## Pseudomonas aeruginosa pchE – Pyochelin synthetase PchE

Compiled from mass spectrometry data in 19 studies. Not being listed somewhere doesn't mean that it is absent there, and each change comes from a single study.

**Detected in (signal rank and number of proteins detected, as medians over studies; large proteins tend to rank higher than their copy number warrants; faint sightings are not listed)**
• cultured cells	#400 of 2800 (15 studies, middle half 280 to 1000)
• pellicle biofilm	#590 of 1800 (1 study)
• cultured cells (Pseudomonas aeruginosa with Pseudomonas phage phiKZ)	#950 of 3000 (2 studies, 420 to 1500)

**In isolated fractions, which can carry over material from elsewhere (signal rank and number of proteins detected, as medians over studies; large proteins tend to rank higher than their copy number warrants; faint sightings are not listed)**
• cultured cells, membranes	#710 of 3600 (1 study)
• cultured cells, soluble fraction	#670 of 2200 (1 study)

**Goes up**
• Pseudomonas aeruginosa cultured in LB medium to early stationary phase | oxaborole-resistant mutant 5 vs wild type | 1.6-fold (n=4)
• Pseudomonas aeruginosa cultured in LB medium to early stationary phase | oxaborole-resistant mutant 7 vs wild type | 1.6-fold (n=4)

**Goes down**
• Pseudomonas aeruginosa UCBPP-PA14 cells in MOPS minimal medium | nutrient-replete growth vs 48 h nitrogen starvation | 3.8-fold (n=4)
• Pseudomonas aeruginosa PA14 liquid cultures | 3 h vs 1 h of growth | 1.7-fold (n=4)
• Pseudomonas aeruginosa PA14 liquid cultures | 6 h vs 1 h of growth | 2.5-fold (n=4)

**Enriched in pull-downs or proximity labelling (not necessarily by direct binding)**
• streptavidin enrichments of D3 probe-labelled proteins from Pseudomonas aeruginosa PAO1 cells | 10 µM D3 probe enrichment vs DMSO | 2-fold (n=4)